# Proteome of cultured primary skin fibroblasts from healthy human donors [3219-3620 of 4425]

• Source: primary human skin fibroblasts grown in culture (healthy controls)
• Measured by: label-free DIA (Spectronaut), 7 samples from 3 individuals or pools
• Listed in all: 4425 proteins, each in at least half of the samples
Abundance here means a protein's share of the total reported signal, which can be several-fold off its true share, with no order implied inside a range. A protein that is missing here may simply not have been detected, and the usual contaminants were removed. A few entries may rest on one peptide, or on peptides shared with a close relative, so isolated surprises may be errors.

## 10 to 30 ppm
• AAMDC – Mth938 domain-containing protein
• AAMP – Angio-associated migratory cell protein
• ABCD1 – ATP-binding cassette sub-family D member 1
• ABHD10 – Palmitoyl-protein thioesterase ABHD10, mitochondrial
• ABHD16A – Phosphatidylserine lipase ABHD16A
• ABI2 – Abl interactor 2
• ACOX2 – Peroxisomal acyl-coenzyme A oxidase 2
• ACSF3 – Malonate--CoA ligase ACSF3, mitochondrial
• ADAMTSL1 – ADAMTS-like protein 1
• AEBP1 – Adipocyte enhancer-binding protein 1
• AFAP1 – Actin filament-associated protein 1
• AGFG1 – Arf-GAP domain and FG repeat-containing protein 1
• AK6 – Adenylate kinase isoenzyme 6
• AKT1 – RAC-alpha serine/threonine-protein kinase
• ALG9 – Alpha-1,2-mannosyltransferase ALG9
• ANAPC7 – Anaphase-promoting complex subunit 7
• ANK2 – Ankyrin-2
• ANKMY2 – Ankyrin repeat and MYND domain-containing protein 2
• ANTXR2 – Anthrax toxin receptor 2
• APIP – Methylthioribulose-1-phosphate dehydratase
• APP – Amyloid-beta precursor protein
• ARAF – Serine/threonine-protein kinase A-Raf
• ARFIP2 – Arfaptin-2
• ARHGEF10 – Rho guanine nucleotide exchange factor 10
• ARHGEF17 – Rho guanine nucleotide exchange factor 17
• ARMC6 – Armadillo repeat-containing protein 6
• ASAP1 – Arf-GAP with SH3 domain, ANK repeat and PH domain-containing protein 1
• ATAD1 – Outer mitochondrial transmembrane helix translocase
• ATP2C1 – Calcium-transporting ATPase type 2C member 1
• ATXN10 – Ataxin-10
• B3GAT3 – Galactosylgalactosylxylosylprotein 3-beta-glucuronosyltransferase 3
• B3GLCT – Beta-1,3-glucosyltransferase
• BABAM1 – BRISC and BRCA1-A complex member 1
• BAIAP2 – BAR/IMD domain-containing adapter protein 2
• BCL2L13 – Bcl-2-like protein 13
• BICD2 – Protein bicaudal D homolog 2
• BLOC1S3 – Biogenesis of lysosome-related organelles complex 1 subunit 3
• BRCC3 – Lys-63-specific deubiquitinase BRCC36
• BRI3BP – BRI3-binding protein
• BYSL – Bystin
• C2CD5 – C2 domain-containing protein 5
• C4A – Complement C4-A
• C8orf33 – UPF0488 protein C8orf33
• CANT1 – Soluble calcium-activated nucleotidase 1
• CARD19 – Caspase recruitment domain-containing protein 19
• CARHSP1 – Calcium-regulated heat-stable protein 1
• CASP7 – Caspase-7
• CCDC43 – Coiled-coil domain-containing protein 43
• CCDC88A – Girdin
• CD99L2 – CD99 antigen-like protein 2
• CDC123 – Translation initiation factor eIF2 assembly protein
• CDC16 – Cell division cycle protein 16 homolog
• CDC23 – Cell division cycle protein 23 homolog
• CDC42BPA – Serine/threonine-protein kinase MRCK alpha
• CDC73 – Parafibromin
• CDK9 – Cyclin-dependent kinase 9
• CDS2 – Phosphatidate cytidylyltransferase 2
• CERT1 – Ceramide transfer protein
• CHERP – Calcium homeostasis endoplasmic reticulum protein
• CHORDC1 – Cysteine and histidine-rich domain-containing protein 1
• CHPF – Chondroitin sulfate synthase 2
• CIAO1 – Probable cytosolic iron-sulfur protein assembly protein CIAO1
• CLK4 – Dual specificity protein kinase CLK4
• COG2 – Conserved oligomeric Golgi complex subunit 2
• COG4 – Conserved oligomeric Golgi complex subunit 4
• COG8 – Conserved oligomeric Golgi complex subunit 8
• COMMD3 – COMM domain-containing protein 3
• COMMD9 – COMM domain-containing protein 9
• COPRS – Coordinator of PRMT5 and differentiation stimulator
• COPS7B – COP9 signalosome complex subunit 7b
• CPNE2 – Copine-2
• CTDSP1 – Carboxy-terminal domain RNA polymerase II polypeptide A small phosphatase 1
• CTTNBP2NL – CTTNBP2 N-terminal-like protein
• CYB561D2 – Transmembrane reductase CYB561D2
• DCPS – m7GpppX diphosphatase
• DCTPP1 – dCTP pyrophosphatase 1
• DHRS1 – Dehydrogenase/reductase SDR family member 1
• DHX16 – Pre-mRNA-splicing factor ATP-dependent RNA helicase DHX16
• DNAAF10 – Dynein axonemal assembly factor 10
• DNAAF5 – Dynein axonemal assembly factor 5
• DNAJB12 – DnaJ homolog subfamily B member 12
• DNAJB6 – DnaJ homolog subfamily B member 6
• DNAJC1 – DnaJ homolog subfamily C member 1
• DNAJC2 – DnaJ homolog subfamily C member 2
• DOCK1 – Dedicator of cytokinesis protein 1
• DOHH – Deoxyhypusine hydroxylase
• DPF2 – Zinc finger protein ubi-d4
• DYNLL1 – Dynein light chain 1, cytoplasmic
• DYNLRB1 – Dynein light chain roadblock-type 1
• EDIL3 – EGF-like repeat and discoidin I-like domain-containing protein 3
• EHBP1L1 – EH domain-binding protein 1-like protein 1
• EIF2B5 – Translation initiation factor eIF2B subunit epsilon
• EIPR1 – EARP and GARP complex-interacting protein 1
• ELP2 – Elongator complex protein 2
• ELP3 – Elongator complex protein 3
• ELP5 – Elongator complex protein 5
• EPM2AIP1 – EPM2A-interacting protein 1
• EPN2 – Epsin-2
• EPS15 – Epidermal growth factor receptor substrate 15
• EPS15L1 – Epidermal growth factor receptor substrate 15-like 1
• ERGIC2 – Endoplasmic reticulum-Golgi intermediate compartment protein 2
• ERMP1 – Endoplasmic reticulum metallopeptidase 1
• EXOC8 – Exocyst complex component 8
• FAM20B – Glycosaminoglycan xylosylkinase
• FAM234A – Protein FAM234A
• FHOD1 – FH1/FH2 domain-containing protein 1
• FIBP – Acidic fibroblast growth factor intracellular-binding protein
• FIP1L1 – Pre-mRNA 3'-end-processing factor FIP1
• FKBP15 – FK506-binding protein 15
• FXR2 – RNA-binding protein FXR2
• FYTTD1 – UAP56-interacting factor
• GALE – UDP-glucose 4-epimerase
• GALNS – N-acetylgalactosamine-6-sulfatase
• GALNT1 – Polypeptide N-acetylgalactosaminyltransferase 1
• GATAD2A – Transcriptional repressor p66-alpha
• GDE1 – Glycerophosphodiester phosphodiesterase 1
• GHDC – GH3 domain-containing protein
• GLA – Alpha-galactosidase A
• GMPR2 – GMP reductase 2
• GNB2 – Guanine nucleotide-binding protein G(I)/G(S)/G(T) subunit beta-2
• GOLGA1 – Golgin subfamily A member 1
• GOLGA7 – Golgin subfamily A member 7
• GOLPH3L – Golgi phosphoprotein 3-like
• GON7 – EKC/KEOPS complex subunit GON7
• GORASP1 – Golgi reassembly-stacking protein 1
• GPX1 – Glutathione peroxidase 1
• GPX3 – Glutathione peroxidase 3
• GSTM5 – Glutathione S-transferase Mu 5
• HARS2 – Histidine--tRNA ligase, mitochondrial
• HCCS – Holocytochrome c-type synthase
• HDAC7 – Histone deacetylase 7
• HGH1 – Protein HGH1 homolog
• HIBCH – 3-hydroxyisobutyryl-CoA hydrolase, mitochondrial
• HIKESHI – Protein Hikeshi
• HK2 – Hexokinase-2
• HMGA2 – High mobility group protein HMGI-C
• IDI1 – Isopentenyl-diphosphate Delta-isomerase 1
• IGF2BP1 – Insulin-like growth factor 2 mRNA-binding protein 1
• IKBKB – Inhibitor of nuclear factor kappa-B kinase subunit beta
• IMP4 – U3 small nucleolar ribonucleoprotein protein IMP4
• IRF2BP2 – Interferon regulatory factor 2-binding protein 2
• IRF2BPL – Probable E3 ubiquitin-protein ligase IRF2BPL
• IRF3 – Interferon regulatory factor 3
• IRF9 – Interferon regulatory factor 9
• ISCU – Iron-sulfur cluster assembly enzyme ISCU
• ITGAE – Integrin alpha-E
• ITSN1 – Intersectin-1
• JUN – Transcription factor Jun
• JUND – Transcription factor JunD
• KATNAL1 – Katanin p60 ATPase-containing subunit A-like 1
• LACTB2 – Endoribonuclease LACTB2
• LANCL2 – LanC-like protein 2
• LARP4 – La-related protein 4
• LARS2 – Leucine--tRNA ligase, mitochondrial
• LCMT1 – Leucine carboxyl methyltransferase 1
• LEO1 – RNA polymerase-associated protein LEO1
• LIG3 – DNA ligase 3
• LIMCH1 – LIM and calponin homology domains-containing protein 1
• LIX1L – LIX1-like protein
• LMBRD2 – G-protein coupled receptor-associated protein LMBRD2
• LOXL2 – Lysyl oxidase homolog 2
• LPCAT1 – Lysophosphatidylcholine acyltransferase 1
• LRCH3 – DISP complex protein LRCH3
• LSM14A – Protein LSM14 homolog A
• LSM8 – U6 snRNA-associated Sm-like protein LSm8
• LTV1 – Protein LTV1 homolog
• LUC7L – Putative RNA-binding protein Luc7-like 1
• LZTFL1 – Leucine zipper transcription factor-like protein 1
• MAD1L1 – Mitotic spindle assembly checkpoint protein MAD1
• MAN1A1 – Mannosyl-oligosaccharide 1,2-alpha-mannosidase IA
• MAN1A2 – Mannosyl-oligosaccharide 1,2-alpha-mannosidase IB
• MAP2K4 – Dual specificity mitogen-activated protein kinase kinase 4
• MAX – Protein max
• MBD2 – Methyl-CpG-binding domain protein 2
• MCCC1 – Methylcrotonoyl-CoA carboxylase subunit alpha, mitochondrial
• METTL26 – Methyltransferase-like 26
• MFN1 – Mitofusin-1
• MFN2 – Mitofusin-2
• MFSD5 – Molybdate-anion transporter
• MFSD8 – Major facilitator superfamily domain-containing protein 8
• MGLL – Monoglyceride lipase
• MMS19 – MMS19 nucleotide excision repair protein homolog
• MOB2 – MOB kinase activator 2
• MOCOS – Molybdenum cofactor sulfurase
• MON2 – Protein MON2 homolog
• MORF4L1 – Mortality factor 4-like protein 1
• MPC2 – Mitochondrial pyruvate carrier 2
• MRFAP1 – MORF4 family-associated protein 1
• MRPL14 – Large ribosomal subunit protein uL14m
• MRPL39 – Large ribosomal subunit protein mL39
• MRPS35 – Small ribosomal subunit protein mS35
• MSH2 – DNA mismatch repair protein Msh2
• MSTO1 – Protein misato homolog 1
• MTMR6 – Phosphatidylinositol-3,5-bisphosphate 3-phosphatase MTMR6
• MTOR – Serine/threonine-protein kinase mTOR
• MTR – Methionine synthase
• MTX3 – Metaxin-3
• MVB12A – Multivesicular body subunit 12A
• MYO5A – Unconventional myosin-Va
• NAV1 – Neuron navigator 1
• NBAS – NBAS subunit of NRZ tethering complex
• NCAPG – Condensin complex subunit 3
• NCBP3 – Nuclear cap-binding protein subunit 3
• NCDN – Neurochondrin
• NDUFA7 – NADH dehydrogenase [ubiquinone] 1 alpha subcomplex subunit 7
• NDUFAF4 – NADH dehydrogenase [ubiquinone] 1 alpha subcomplex assembly factor 4
• NDUFB7 – NADH dehydrogenase [ubiquinone] 1 beta subcomplex subunit 7
• NELFE – Negative elongation factor E
• NFS1 – Cysteine desulfurase
• NFYB – Nuclear transcription factor Y subunit beta
• NIP7 – 60S ribosome subunit biogenesis protein NIP7 homolog
• NMNAT1 – Nicotinamide/nicotinic acid mononucleotide adenylyltransferase 1
• NMT2 – Glycylpeptide N-tetradecanoyltransferase 2
• NOL6 – Nucleolar protein 6
• NOMO1 – BOS complex subunit NOMO1
• NOP16 – Nucleolar protein 16
• NSA2 – Ribosome biogenesis protein NSA2 homolog
• NT5C3A – Cytosolic 5'-nucleotidase 3A
• NTPCR – Cancer-related nucleoside-triphosphatase
• NUDT2 – Bis(5'-nucleosyl)-tetraphosphatase [asymmetrical]
• NUFIP2 – FMR1-interacting protein NUFIP2
• NUP58 – Nucleoporin p58/p45
• NUP88 – Nuclear pore complex protein Nup88
• OCC1 – Overexpressed in colon carcinoma 1 protein
• OS9 – Protein OS-9
• OSBPL5 – Oxysterol-binding protein-related protein 5
• OSBPL9 – Oxysterol-binding protein-related protein 9
• PBX1 – Pre-B-cell leukemia transcription factor 1
• PCDHGC3 – Protocadherin gamma-C3
• PCM1 – Pericentriolar material 1 protein
• PDCL3 – Phosducin-like protein 3
• PDPR – Pyruvate dehydrogenase phosphatase regulatory subunit, mitochondrial
• PDS5B – Sister chromatid cohesion protein PDS5 homolog B
• PHLDA3 – Pleckstrin homology-like domain family A member 3
• PIEZO1 – Piezo-type mechanosensitive ion channel component 1
• PIGG – GPI ethanolamine phosphate transferase 2, catalytic subunit
• PIK3C3 – Phosphatidylinositol 3-kinase catalytic subunit type 3
• PIK3R4 – Phosphoinositide 3-kinase regulatory subunit 4
• PIP4K2B – Phosphatidylinositol 5-phosphate 4-kinase type-2 beta
• PKN1 – Serine/threonine-protein kinase N1
• PKN2 – Serine/threonine-protein kinase N2
• PLEKHA5 – Pleckstrin homology domain-containing family A member 5
• PLTP – Phospholipid transfer protein
• PNKP – Bifunctional polynucleotide phosphatase/kinase
• POLDIP3 – Polymerase delta-interacting protein 3
• POLR1G – DNA-directed RNA polymerase I subunit RPA34
• POP1 – Ribonucleases P/MRP protein subunit POP1
• PPP1R11 – E3 ubiquitin-protein ligase PPP1R11
• PPP1R8 – Nuclear inhibitor of protein phosphatase 1
• PPP2R5A – Serine/threonine-protein phosphatase 2A 56 kDa regulatory subunit alpha isoform
• PPP4R3A – Serine/threonine-protein phosphatase 4 regulatory subunit 3A
• PRP4K – Serine/threonine-protein kinase PRP4 homolog
• PRSS23 – Serine protease 23
• PSG5 – Pregnancy-specific beta-1-glycoprotein 5
• PSMG3 – Proteasome assembly chaperone 3
• PTPN14 – Tyrosine-protein phosphatase non-receptor type 14
• PTPN9 – Tyrosine-protein phosphatase non-receptor type 9
• PTRHD1 – Putative peptidyl-tRNA hydrolase PTRHD1
• PUS1 – Pseudouridylate synthase 1 homolog
• PWP1 – Periodic tryptophan protein 1 homolog
• PWP2 – Periodic tryptophan protein 2 homolog
• PXK – PX domain-containing protein kinase-like protein
• PXN – Paxillin
• QRICH1 – Transcriptional regulator QRICH1
• RAB31 – Ras-related protein Rab-31
• RABEP1 – Rab GTPase-binding effector protein 1
• RABGEF1 – Rab5 GDP/GTP exchange factor
• RAF1 – RAF proto-oncogene serine/threonine-protein kinase
• RALGAPA1 – Ral GTPase-activating protein subunit alpha-1
• RALGPS2 – Ras-specific guanine nucleotide-releasing factor RalGPS2
• RANBP9 – Ran-binding protein 9
• RARS2 – Probable arginine--tRNA ligase, mitochondrial
• RASA3 – Ras GTPase-activating protein 3
• RBM15 – RNA-binding protein 15
• RBM28 – RNA-binding protein 28
• RBM5 – RNA-binding protein 5
• RBPJ – Recombining binding protein suppressor of hairless
• RETREG2 – Reticulophagy regulator 2
• RFC3 – Replication factor C subunit 3
• RPA3 – Replication protein A 14 kDa subunit
• RPAP3 – RNA polymerase II-associated protein 3
• RPIA – Ribose-5-phosphate isomerase
• RPS4Y1 – Small ribosomal subunit protein eS4, Y isoform 1
• RRP15 – RRP15-like protein
• SAMD9 – Sterile alpha motif domain-containing protein 9
• SAMHD1 – Deoxynucleoside triphosphate triphosphohydrolase SAMHD1
• SARS2 – Serine--tRNA ligase, mitochondrial
• SCAF4 – SR-related and CTD-associated factor 4
• SCFD2 – Sec1 family domain-containing protein 2
• SDC2 – Syndecan-2
• SDSL – Serine dehydratase-like
• SELENOF – Selenoprotein F
• SELENOK – Selenoprotein K
• SELENOM – Selenoprotein M
• SELENOT – Thioredoxin reductase-like selenoprotein T
• SETD3 – Actin-histidine N-methyltransferase
• SIAE – Sialate O-acetylesterase
• SIDT2 – SID1 transmembrane family member 2
• SIN3B – Paired amphipathic helix protein Sin3b
• SKIC3 – Superkiller complex protein 3
• SLC16A2 – Monocarboxylate transporter 8
• SLC35A4 – SLC35A4 upstream open reading frame protein
• SLC38A10 – Solute carrier family 38 member 10
• SLC38A2 – Sodium-coupled neutral amino acid symporter 2
• SLC39A11 – Zinc transporter ZIP11
• SLIT2 – Slit homolog 2 protein
• SMARCC1 – SWI/SNF complex subunit SMARCC1
• SMARCC2 – SWI/SNF complex subunit SMARCC2
• SMARCD2 – SWI/SNF-related matrix-associated actin-dependent regulator of chromatin subfamily D member 2
• SMPD4 – Sphingomyelin phosphodiesterase 4
• SMTN – Smoothelin
• SNAP29 – Synaptosomal-associated protein 29
• SNX29 – Sorting nexin-29
• SNX7 – Sorting nexin-7
• SNX8 – Sorting nexin-8
• SP100 – Nuclear autoantigen Sp-100
• SPAG7 – Sperm-associated antigen 7
• SPECC1L – Cytospin-A
• SRPK1 – SRSF protein kinase 1
• SRR – Serine racemase
• SSH1 – Protein phosphatase Slingshot homolog 1
• STK3 – Serine/threonine-protein kinase 3
• STK39 – STE20/SPS1-related proline-alanine-rich protein kinase
• STXBP5 – Syntaxin-binding protein 5
• SUMO2 – Small ubiquitin-related modifier 2
• SURF1 – Surfeit locus protein 1
• TAF15 – TATA-binding protein-associated factor 2N
• TAOK2 – Serine/threonine-protein kinase TAO2
• TAOK3 – Serine/threonine-protein kinase TAO3
• TBC1D10B – TBC1 domain family member 10B
• TBC1D8B – TBC1 domain family member 8B
• TBCEL – Tubulin-specific chaperone cofactor E-like protein
• TBK1 – Serine/threonine-protein kinase TBK1
• TBL3 – Transducin beta-like protein 3
• TENM2 – Teneurin-2
• TENM3 – Teneurin-3
• THOC2 – THO complex subunit 2
• THTPA – Thiamine-triphosphatase
• TIMM21 – Mitochondrial import inner membrane translocase subunit Tim21
• TIMM22 – Mitochondrial import inner membrane translocase subunit Tim22
• TIMM29 – Mitochondrial import inner membrane translocase subunit Tim29
• TIMMDC1 – Complex I assembly factor TIMMDC1, mitochondrial
• TJP2 – Tight junction protein 2
• TMEM222 – Transmembrane protein 222
• TMEM230 – Transmembrane protein 230
• TMEM237 – Transmembrane protein 237
• TMEM245 – Transmembrane protein 245
• TMEM41B – Transmembrane protein 41B
• TMEM59 – Transmembrane protein 59
• TMF1 – TATA element modulatory factor
• TNPO2 – Transportin-2
• TOMM20 – Mitochondrial import receptor subunit TOM20 homolog
• TOMM22 – Mitochondrial import receptor subunit TOM22 homolog
• TP53RK – EKC/KEOPS complex subunit TP53RK
• TRAPPC11 – Trafficking protein particle complex subunit 11
• TRAPPC4 – Trafficking protein particle complex subunit 4
• TRIM21 – E3 ubiquitin-protein ligase TRIM21
• TRIM56 – E3 ubiquitin-protein ligase TRIM56
• TRIO – Triple functional domain protein
• TRIP11 – Thyroid receptor-interacting protein 11
• TRIP12 – E3 ubiquitin-protein ligase TRIP12
• TRUB1 – Pseudouridylate synthase TRUB1
• TTC12 – Tetratricopeptide repeat protein 12
• TUBGCP2 – Gamma-tubulin complex component 2
• TUBGCP3 – Gamma-tubulin complex component 3
• TXN2 – Thioredoxin, mitochondrial
• TXNIP – Thioredoxin-interacting protein
• UAP1L1 – UDP-N-acetylhexosamine pyrophosphorylase-like protein 1
• UBA7 – Ubiquitin-like modifier-activating enzyme 7
• UBAC2 – Ubiquitin-associated domain-containing protein 2
• UBXN6 – UBX domain-containing protein 6
• UPF2 – Regulator of nonsense transcripts 2
• URI1 – Unconventional prefoldin RPB5 interactor 1
• USP24 – Ubiquitin carboxyl-terminal hydrolase 24
• USP47 – Ubiquitin carboxyl-terminal hydrolase 47
• UTP15 – U3 small nucleolar RNA-associated protein 15 homolog
• VAC14 – Protein VAC14 homolog
• VMP1 – Vacuole membrane protein 1
• VPS11 – Vacuolar protein sorting-associated protein 11 homolog
• VPS16 – Vacuolar protein sorting-associated protein 16 homolog
• VPS39 – Vam6/Vps39-like protein
• VPS51 – Vacuolar protein sorting-associated protein 51 homolog
• WASH6P – WAS protein family homolog 6
• WDR11 – WD repeat-containing protein 11
• WDR3 – WD repeat-containing protein 3
• WDR70 – WD repeat-containing protein 70
• WDR74 – WD repeat-containing protein 74
• WNK1 – Serine/threonine-protein kinase WNK1
• WNT5B – Protein Wnt-5b
• WTAP – Pre-mRNA-splicing regulator WTAP
• XPC – DNA repair protein complementing XP-C cells
• XPO4 – Exportin-4
• XPO5 – Exportin-5
• XRN1 – 5'-3' exoribonuclease 1
• XXYLT1 – Xyloside xylosyltransferase 1
• YARS2 – Tyrosine--tRNA ligase, mitochondrial
• ZC3H14 – Zinc finger CCCH domain-containing protein 14
• ZC3H15 – Zinc finger CCCH domain-containing protein 15
• ZC3H7A – Zinc finger CCCH domain-containing protein 7A
• ZC3H7B – Zinc finger CCCH domain-containing protein 7B
• ZNF622 – Cytoplasmic 60S subunit biogenesis factor ZNF622
• ZPR1 – Zinc finger protein ZPR1